## PA2993 FAD:protein FMN transferase, Pseudomonas aeruginosa

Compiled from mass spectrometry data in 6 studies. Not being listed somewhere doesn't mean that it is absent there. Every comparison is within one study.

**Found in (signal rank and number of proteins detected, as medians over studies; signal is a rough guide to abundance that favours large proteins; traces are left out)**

  cultured cells (Pseudomonas aeruginosa with Pseudomonas phage phiKZ) [no. 1800 of 3300 (1 study)]
  cultured cells [no. 2000 of 3800 (4 studies, 910 to 2800)]

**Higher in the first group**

  carbenicillin (4 h) vs untreated 4 h control [Pseudomonas aeruginosa clinical isolate LESB58 grown in cation-adjusted Mueller-Hinton broth]: 2x (n=4)
  oxaborole-resistant mutant 5 vs wild type [Pseudomonas aeruginosa cultured in LB medium to early stationary phase]: 3.1x (n=4)
  oxaborole-resistant mutant 7 vs wild type [Pseudomonas aeruginosa cultured in LB medium to early stationary phase]: 3.1x (n=4)
  oxaborole-resistant mutant 10 vs wild type [Pseudomonas aeruginosa cultured in LB medium to early stationary phase]: 3.5x (n=4)
  oxaborole-resistant mutant 11 vs wild type [Pseudomonas aeruginosa cultured in LB medium to early stationary phase]: 2.7x (n=4)